# Felis catus ACADM (Medium-chain specific acyl-CoA dehydrogenase, mitochondrial)

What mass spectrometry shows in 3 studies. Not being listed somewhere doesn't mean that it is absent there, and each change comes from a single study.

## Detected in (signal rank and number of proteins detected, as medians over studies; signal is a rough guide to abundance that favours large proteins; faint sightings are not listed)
- heart; no. 28 of 530 (1 study)
- skeletal muscle; no. 210 of 2100 (1 study)
- oocytes; no. 760 of 3200 (1 study)
- connective tissue; no. 1200 of 1800 (1 study)